Chlorocebus sabaeus CAT, Catalase

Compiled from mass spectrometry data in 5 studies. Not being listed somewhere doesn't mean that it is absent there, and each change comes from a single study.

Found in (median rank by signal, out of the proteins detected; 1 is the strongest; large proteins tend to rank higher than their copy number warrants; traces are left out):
- Vero E6 cells (Chlorocebus sabaeus with Severe acute respiratory syndrome coronavirus 2); #1000 of 3400 (4 studies, 340 to 2700)
- COS-7 cells; #1600 of 7900 (1 study)
- Vero E6 cells; #2700 of 6100 (1 study)